G6PC3 – Glucose-6-phosphatase 3, Homo sapiens

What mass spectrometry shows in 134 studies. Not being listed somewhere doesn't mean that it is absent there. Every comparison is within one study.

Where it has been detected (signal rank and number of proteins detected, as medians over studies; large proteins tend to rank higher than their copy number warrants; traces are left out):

• LGG275 astrocytoma cells [#970 of 5300 (1 study)]
• sperm [#1500 of 5000 (4 studies, 640 to 2600)]
• hepatic stellate cells [#1900 of 6400 (1 study)]
• prostate cancer organoids [#2000 of 7100 (1 study)]
• liver sinusoidal endothelial cells [#2000 of 6800 (1 study)]
• prostate tumor orthograft (Homo sapiens with Mus musculus) [#1400 of 3000 (1 study)]
• iPSC-derived cardiomyocytes [#2100 of 6500 (3 studies, 2000 to 3500)]
• kidney organoids [#1700 of 4200 (1 study)]
• iPSC-derived neurons [#2500 of 6900 (3 studies, 2100 to 4400)]
• HEK293T cells [#2900 of 8600 (5 studies, 2500 to 6500)]
• QBI-293 cells [#2700 of 7000 (1 study)]
• DU145 cells [#2700 of 6000 (1 study)]
• NBL-S cells [#2200 of 3900 (1 study)]
• diffuse intrinsic pontine glioma cells [#2200 of 3800 (1 study)]
• Jurkat cells [#3300 of 8400 (3 studies, 2300 to 6000)]
• U251 cells [#2700 of 5400 (1 study)]
• SH-SY5Y cells [#3400 of 8400 (6 studies, 2700 to 6000)]
• THP-1 macrophages [#2900 of 5500 (1 study)]
• jejunal enteroids [#3200 of 6700 (1 study)]
• HPNE cells [#2700 of 4900 (1 study)]
• LNCaP cells [#3100 of 6000 (1 study)]
• IMR-90 cells [#3400 of 7500 (1 study)]
• RH36 cells [#2600 of 4300 (1 study)]
• iPSC-derived macrophages [#3900 of 9100 (1 study)]
• HSMM-C3 cells [#2600 of 4100 (1 study)]
• HepG2 cells [#3600 of 7700 (7 studies, 1600 to 5700)]
• SCaBER cells [#3100 of 5400 (1 study)]
• A549 cells [#3100 of 5400 (7 studies, 2000 to 5100)]
• K562 cells [#3500 of 7000 (3 studies, 3000 to 3700)]
• RD cells [#3800 of 7700 (2 studies, 3300 to 4200)]
• SK-MEL-28 cells [#4500 of 11000 (1 study)]
• A549-ACE2 cells [#3300 of 5700 (1 study)]
• MCF7 cells [#3900 of 7800 (5 studies, 2200 to 5200)]
• iPSC-derived endothelial cells [#3600 of 6700 (1 study)]
• HEK293 cells [#4000 of 8200 (10 studies, middle half 2700 to 5500)]
• induced pluripotent stem cells [#4100 of 8700 (4 studies, 2300 to 5800)]
• HT-1080 cells [#3700 of 6900 (2 studies, 2800 to 4700)]
• LS174T cells [#3500 of 6000 (1 study)]
• MIA PaCa-2 cells [#3100 of 4900 (1 study)]
• HEK293A cells [#3000 of 4400 (1 study)]
• A375 cells [#4000 of 8000 (2 studies, 3700 to 4400)]
• MEG-01 cells [#3900 of 7400 (1 study)]
• HPAF-II cells [#3200 of 4900 (1 study)]
• cultured cancer cells [#4200 of 8300 (1 study)]
• HAP1 cells [#4300 of 8600 (3 studies, 3500 to 5200)]
• U2OS cells [#4100 of 7500 (2 studies, 2900 to 5200)]
• HL-60 cells [#3600 of 5700 (1 study)]
• A549 cells (Homo sapiens with Human adenovirus C serotype 5) [#3600 of 5600 (1 study)]
• HUVEC [#4200 of 7700 (2 studies, 3600 to 4800)]
• 22Rv1 cells [#3400 of 5100 (1 study)]
• PANC-1 cells [#4500 of 8600 (1 study)]
• AML blasts [#3500 of 5000 (1 study)]
• Capan-2 cells [#3400 of 4900 (1 study)]
• Kasumi-1 cells [#3800 of 5900 (1 study)]
• SaOS-2 cells [#4200 of 7000 (1 study)]
• embryoid bodies [#4900 of 9500 (1 study)]
• ME-1 cells [#3800 of 5800 (1 study)]
• HEL92.1.7 cells [#3900 of 5800 (1 study)]
• RCC4 cells [#4100 of 6300 (1 study)]
• HT-29 cells [#5000 of 9400 (2 studies, 4300 to 5800)]
• ML-2 cells [#4000 of 5800 (1 study)]
• lymphoma cell lines [#5000 of 9100 (1 study)]
• MDA-MB-231 cells [#4300 of 6600 (3 studies, 4300 to 6100)]
• GSC456 glioblastoma stem cells [#4400 of 7000 (1 study)]
• iPSC-derived neural cells [#4800 of 8300 (1 study)]
• PC-3 cells [#4700 of 7500 (1 study)]
• KYSE-270 cells [#4900 of 8300 (1 study)]
• KG-1 cells [#4200 of 6000 (1 study)]
• dermal fibroblasts [#4700 of 7500 (2 studies, 4400 to 4900)]
• THP-1 cells [#4200 of 6100 (1 study)]
• midbrain organoids [#4300 of 6300 (1 study)]
• WM239A cells [#4600 of 7200 (1 study)]
• GAMG cells [#4600 of 7000 (2 studies, 4400 to 4700)]
• A549 cells (Homo sapiens with Influenza A virus) [#5200 of 8800 (2 studies, 5000 to 5500)]
• U-87 MG cells [#4800 of 7400 (1 study)]
• LS1034 cells [#5100 of 7900 (1 study)]
• COR-L24 cells [#5300 of 8500 (1 study)]
• foreskin fibroblasts [#5500 of 9000 (1 study)]
• embryonic stem cells [#5600 of 9300 (2 studies, 5300 to 5900)]
• RKO cells [#5000 of 7400 (1 study)]
• SU.86.86 cells [#5400 of 7900 (1 study)]
• HaCaT cells [#5700 of 9000 (2 studies, 5700 to 5800)]
• TT cells [#5500 of 8100 (1 study)]
• LS180 cells [#6300 of 11000 (1 study)]
• SW1463 cells [#5700 of 8600 (1 study)]
• glioma stem cells [#5700 of 8500 (2 studies, 4900 to 6500)]
• LP-1 cells [#5700 of 8100 (1 study)]
• kidney tubular epithelial cells [#6100 of 9200 (1 study)]
• MDA-MB-468 cells [#7400 of 11000 (1 study)]

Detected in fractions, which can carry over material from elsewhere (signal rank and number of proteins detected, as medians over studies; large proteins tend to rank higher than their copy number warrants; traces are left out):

• IMR-5 cells, plasma membrane [#610 of 4500 (1 study)]
• neuroblastoma xenograft, plasma membrane [#610 of 4300 (1 study)]
• NGP cells, plasma membrane [#880 of 5500 (1 study)]
• NLF cells, plasma membrane [#790 of 4300 (1 study)]
• induced pluripotent stem cells, mitochondria-enriched membranes [#710 of 3300 (1 study)]
• SK-N-BE(2)-C cells, plasma membrane [#1100 of 4900 (1 study)]
• SK-N-AS cells, plasma membrane [#1100 of 4400 (1 study)]
• SH-SY5Y cells, plasma membrane [#1300 of 4600 (1 study)]

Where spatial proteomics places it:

• endoplasmic reticulum [HEK293 cells, A549 cells]
• cytosol, including cytoskeleton (UniProt gives endoplasmic reticulum) [HCC827 cells]
• high-density nucleosol, including ribosome (UniProt gives endoplasmic reticulum) [U251 cells]

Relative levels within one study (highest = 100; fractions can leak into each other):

• biliary tract cancer cell lines 100, soft tissue cancer cell lines 61, kidney cancer cell lines 57, urinary tract cancer cells 54, down to esophagus cancer cell lines 30
• T47D cells 100, MDA-MB-157 cells 82, HCC1143 cells 71, HCC1419 cells 67, down to MCF7 cells 50
• hepatic stellate cells 100, liver sinusoidal endothelial cells 97, Kupffer cells 18
• SK-MEL-3 cells 100, SH-4 cells 63, G-361 cells 29, A375 cells 28, down to SK-MEL-1 cells 21
• SK-N-AS cells 100, Jurkat cells 73, HEK293T cells 64, CAL-33 cells 25
• white adipose tissue 100, stromal vascular fraction 94
• GIN28 cells 100, GIN8 cells 43, astrocytes 39, GIN31 cells 25
• GIN28 cells membranes 100, GIN8 cells membranes 52, astrocytes membranes 44, GIN31 cells membranes 34
• fractions of MDA-MB-231 cells: motile vesicles 100, blebbisomes 67, large extracellular vesicles 47, small extracellular vesicles 3

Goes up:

• 6 Gy irradiation (48 h) vs untreated, in PBRM1 knockout cells — human 1BR3-hTERT immortalized fibroblasts — 1.5× (n=2)
• osteogenic induction for 14 days vs growth medium (day 0), mock control cells — human ASC/TERT1 adipose-derived mesenchymal stem cells carrying an empty vector — 4.2× (n=3)
• cortical organoids (BrainPhys medium) vs undifferentiated iPSCs — 10-week cortical organoids differentiated from human induced pluripotent stem cells vs human induced pluripotent stem cells (UCLiOO017-A-1 line) — quantified only in BrainPhys organoid (n=3)
• gefitinib-resistant HCC827/GR vs parental HCC827 — human HCC827 lung adenocarcinoma cells — 2× (n=3)
• NDUFA8 knockout vs wild type — human HEK293T cells — 1.6× (n=3)
• day 4 of differentiation vs day 0 iPSCs — human Ff-I01 iPSCs differentiated into hepatocyte-like cells in 2D culture — 1.6× (n=2)
• day 7 of differentiation vs day 0 iPSCs — human Ff-I01 iPSCs differentiated into hepatocyte-like cells in 2D culture — 1.9× (n=3)
• day 9 of differentiation vs day 0 iPSCs — human Ff-I01 iPSCs differentiated into hepatocyte-like cells in 2D culture — 1.9× (n=3)
• day 11 of differentiation vs day 0 iPSCs — human Ff-I01 iPSCs differentiated into hepatocyte-like cells in 2D culture — 1.6× (n=3)
• apical-out suspension culture vs Matrigel culture, both in differentiation medium for 6 days — human jejunal enteroids derived from adult stem cells — 6.4× (n=4)
• CL1-5 cell line vs CL1-0 cell line — membrane proteins from human lung adenocarcinoma cell lines — 2.3× (n=3)
• tamoxifen-resistant (TAMR) cells with 4-hydroxytamoxifen vs parental cells in normal medium — human MCF7 breast cancer cells — 1.6× (n=3)
• doxycycline-induced EWSR1-FLI1 knockdown vs untreated — human MHH-ES-1 Ewing sarcoma cells with doxycycline-inducible EWSR1-FLI1 shRNA — 1.5× (n=3)
• sotorasib (3 days) vs DMSO — human pancreatic ductal adenocarcinoma cells — 1.5× (n=3)
• JWJ-01-306 (5 days) vs DMSO — human pancreatic ductal adenocarcinoma cells — 1.6× (n=3)
• 5 uM brequinar (24 h) vs DMSO — human PaTu-8988T pancreatic cancer cells — 1.3× (n=3)

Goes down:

• embryoid body differentiation vs undifferentiated stem cells — embryoid bodies differentiated from human HS980 embryonic stem cells vs human HS980 embryonic stem cells — 1.3× (n=3)
• IFNγ vs untreated — human HAP1 wild-type cells — 4.2× (n=3)
• chronic heat stress 39 °C for 1 day vs 37 °C, wild type — human HEK293T cells — 1.9× (n=3)
• narciclasine (24 h) vs DMSO — human HMC3 microglial cells — 1.7× (n=3)
• passage 0 vs day 17 of differentiation — human induced pluripotent stem cells differentiated into keratinocytes in culture — 2.3× (n=5)
• day 21 of differentiation vs day 0 iPSCs — human Ff-I01 iPSCs differentiated into hepatocyte-like cells in 2D culture — 2.1× (n=3)
• RMC-7977 (168 h) vs DMSO — human PANC-1 pancreatic cancer cells — 1.6× (n=3)
• olaparib plus abiraterone vs olaparib alone (24 h) — patient-derived organoids from metastatic prostate cancer (line B110L) — 1.6× (n=2)
• 10 µM TBBPS vs DMSO (4 days) — in vitro differentiated human SGBS adipocytes — 1.6× (n=4)
• TBXT-inhibiting DARPin D4 vs control DARPin E3_5, both with IGFBP3 knockout — human UM-Chor1 chordoma cells expressing Cas9 — 2.6× (n=3)

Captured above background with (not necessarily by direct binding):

• SLC6A8 wild-type pull-down vs GFP alone — Strep-Tactin pull-downs from human HEK293 Jump-In cells expressing Strep-HA tagged bait — quantified only in SLC6A8 WT (n=2)
• FLAG-USP19 pull-down vs FLAG-MXRA8 pull-down — anti-FLAG pull-downs from human HEK293T cells — 2.4× (n=4)
• 673A-MA probe pull-down vs DMSO no-probe control — streptavidin pull-downs from human cells with doxycycline-induced NRAS Q61R expression after 14 days of senescence induction — quantified only in 673A-MA probe (n=4)

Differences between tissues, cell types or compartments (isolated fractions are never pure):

• HLE cells vs PH5CH hepatocytes — Homo sapiens — quantified only in HLE (n=3)
• MoVes vs small EVs — extracellular vesicles from human MDA-MB-231 breast cancer cells — 29× higher (n=3)